== pfdB, prefoldin beta subunit, Haloferax volcanii ==

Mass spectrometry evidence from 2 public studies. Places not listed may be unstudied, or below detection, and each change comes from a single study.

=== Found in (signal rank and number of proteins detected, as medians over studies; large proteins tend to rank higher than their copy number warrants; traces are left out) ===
  cultured cells — no. 1200 of 2200 (1 study)

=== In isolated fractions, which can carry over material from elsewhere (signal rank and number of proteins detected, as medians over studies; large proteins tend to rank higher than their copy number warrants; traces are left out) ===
  cultured cells, soluble fraction — no. 590 of 2200 (1 study)
  cultured cells, membranes — no. 660 of 2200 (1 study)